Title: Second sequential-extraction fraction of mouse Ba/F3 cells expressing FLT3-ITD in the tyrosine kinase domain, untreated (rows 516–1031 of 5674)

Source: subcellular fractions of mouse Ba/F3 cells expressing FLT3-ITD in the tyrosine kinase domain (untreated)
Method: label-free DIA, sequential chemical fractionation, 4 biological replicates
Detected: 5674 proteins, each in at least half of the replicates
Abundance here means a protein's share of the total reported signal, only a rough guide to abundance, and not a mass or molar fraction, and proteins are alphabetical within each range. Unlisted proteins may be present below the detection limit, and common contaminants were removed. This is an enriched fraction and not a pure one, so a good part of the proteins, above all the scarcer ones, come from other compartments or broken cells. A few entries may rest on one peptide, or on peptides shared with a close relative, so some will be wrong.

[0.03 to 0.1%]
Acin1; Add1; Arhgdib; Bicra; Brd3; Bud31; Ccdc22; Cct6a; Cct7; Cherp; Coro1c; Csde1; Ctbp1; Ddx3x; Dnajc2; Dock10; Eif3b; Eif3d; Eif3i.
Eif6; Farsb; Fkbp2; Fyb1; Gdi2; Gsto1; Gtf2f2; Hnrnph2; Hnrnpul2; Hspd1; Ifitm1; Kif2a; Kif4; Limd2; Lsm7; M6pr; Mapk1; Mbd3; Mocs3.
Mroh6; Msh6; Ncapd2; Nfyb; Nrf1; Ostf1; Pafah1b1; Pgd; Ppp1r8; Pqbp1; Prpf31; Prpf6; Psat1; Rad51ap1; Rfc4; Rnaseh2b; Rpa3; Rpl34; Sap18.
Sec24c; Sf3a2; Shmt2; Slc9a3r1; Stk26; Taf15; Taok3; Thrap3; Tp53bp1; Tpx2; Trir; Tuba4a; Ube2m; Uso1; Xpo1; Ywhab.

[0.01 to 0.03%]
Abcf2; Abraxas1; Acap1; Acly; Aco2; Acp1; Actn4; Actr1a; Adck2; Add3; Adssl1; Ahcy; Ahsa1; Aimp1; Alkbh5; Amacr; Anapc7; Anln; Anxa1; Anxa5; Aqr; Arf6; Arhgap17; Arhgef2.
Arid1a; Arpc5l; Arrb2; Ash2l; Atic; Atox1; Atp13a2; Atp1b3; Babam1; Bcl7c; Bclaf1; Brd2; Brd8; Bsg; Capg; Capn1; Capza2; Casp7; Cbx1; Cbx5; Ccdc12; Ccna2; Ccnk; Cd2bp2.
Cd44; Cdc37; Cdc42; Cdk11b; Cdk12; Cdk9; Cdkn2aip; Cdv3; Celf1; Cep55; Chaf1a; Chaf1b; Chchd2; Chd1l; Chd8; Chmp1b1; Chmp1b2; Chmp2a; Chtf8; Cks2; Clic1; Clint1; Clip2; Clta.
Cnot1; Commd3; Cops2; Cops4; Cops8; Cpsf1; Cpsf2; Cpsf4; Creb1; Crnkl1; Cse1l; Csk; Csrp1; Ctbp2; Cul1; Cux1; Cwc15; Cwc27; Cwf19l1; Cxxc1; Cyfip1; Dctn1; Ddb1; Ddx23.
Ddx47; Dhx16; Dhx9; Dido1; Dis3; Dkc1; Dlgap5; Dnaja1; Dnaja2; Dnajc9; Dnm2; Dpy30; Dstn; Dtd1; Dync1li1; Edc4; Eef1a2; Eefsec; Ehmt2; Eif3h; Eif3k; Eif3l; Eif3m; Eif4e.
Eif4g2; Eif5; Elob; Emg1; Eny2; Eprs; Etfb; Fabp5; Fam107b; Fam45a; Fam49b; Farsa; Fat1; Fes; Fip1l1; Fkbp15; Fli1; Fnbp1; Foxp1; Frk; Ftl1; Ganab; Gar1; Gatad2b.
Gnai2; Gng12; Got2; Gpkow; Gps1; Grk2; Gsn; Gspt1; Gtf2e2; Gtf2f1; Gtf3c3; Gtpbp1; Hdac2; Hdgfl2; Hemgn; Hexa; Hexb; Hint1; Hk3; Hnrnpll; Hnrnpr; Hnrnpul1; Hprt1; Hspa14.
Hspa4; Hspa9; Hyou1; Ide; Ifi35; Ilf2; Ilf3; Ilk; Impdh2; Inpp5d; Ints1; IntS13; Ints3; Ints5; Isoc1; Itfg2; Itsn2; Jade3; Kdm2a; Kdm4b; Kif11; Kif22; Kif2c; Kpna3.
Lasp1; Lcp2; Lig3; Lims1; Lrch4; Lrrc47; Lsm12; Lsm14a; Lsm6; Lta4h; Luc7l; Lyar; Man2b1; Map4; Max; Mbd2; Mcm2; Mcm3; Mcm5; Mcm7; Mdh1; Mecom; Med1; Med14.
Med15; Med16; Med24; Morc2a; Morc3; Morf4l1; Morf4l2; Mre11; Mrfap1; Mta1; Mta3; Mtdh; Mthfd1l; Mtpn; Mtrex; Mycbp; Naa15; Naa50; Nacc1; Napa; Nars; Ncapd3; Ncaph; Nck1.
Nckap1l; Nelfa; Nhp2; Nle1; Nnt; Nop56; Nop58; Nploc4; Ntpcr; Nucb1; Nucks1; Nudc; Nudt16; Nudt16l1; Numa1; Nup50; Nxf1; Orc2; Pabpc1; Pabpc4; Pacs1; Pacsin2; Paf1; Paics.
Pak1ip1; Park7; Parvg; Pdap1; Pdcd5; Pdcd6; Pfkl; Pfkp; Phf6; Phgdh; Picalm; Pik3c2a; Pin1; Plek; Plk1; Plrg1; Pold1; Polr1a; Polr1c; Polr1e; Polr2e; Ppa1; Ppie; Ppih.
Ppil1; Ppil2; Ppil4; Ppp1cc; Ppp1r10; Prc1; Prdx2; Prdx3; Prkar2b; Prmt1; Prpf3; Prpf38a; Prpf4; Prrc2c; Psap; Psma1; Psma3; Psma4; Psma5; Psma6; Psma7; Psmb1; Psmb2; Psmc2.
Psmc3; Psmd1; Psmd14; Psmd4; Psme1; Ptbp3; Ptpn2; Rab5c; Rab7a; Rad23b; Rad50; Rae1; Raly; Rasl10b; Rbbp5; Rbm10; Rbm15; Rbm27; Rbm42; Rbm5; Rbpms; Rcc1; Rfc1; Rfc3.
Rnf2; Rnf20; Rnf40; Rnmt; Rpa1; Rpl10; Rpl22l1; Rps27; Rps27a; Rps27l; Rps29; Rsl1d1; Rsrc1; Runx1; Rybp; S100a10; Samsn1; Sap30bp; Sbds; Scaf4; Scin; Sec23a; Sec24a; Sec31a.
Sep-08; Sephs1; Sf3b5; Skap2; Slc25a1; Smarca5; Smarcc2; Smarcd2; Smndc1; Snf8; Snrnp27; Snw1; Snx12; Snx2; Snx5; Srm; Srp19; Srp54; Srsf9; Ssu72; Stag2; Stk10; Stk24; Sugp1.
Sugt1; Sumo2; Supt16; Sympk; Taldo1; Tap1; Tars; Tgfb1; Tgm2; Thoc1; Timm13; Tmed10; Tmod3; Top2b; Tpd52l2; Tpm1; Tpm3; Tpr; Tra2a; Trip12; Txnl1; Txnl4a; Uba1; Ubap2.
Ube2a; Ube2d3; Ube2e1; Ubqln1; Ubxn1; Uhrf1; Uimc1; Upf1; Usp14; Vapa; Vasp; Vps25; Vps26b; Vps39; Vwa5a; Wars; Wasf2; Washc2; Wdfy4; Wdhd1; Wdr1; Wdr61; Wdr82; Wfs1.
Wiz; Xab2; Xpnpep1; Yars; Ybx3; Ythdf2; Ywhaq; Zc3h11a; Zc3h4; Zfpm1; Znf609.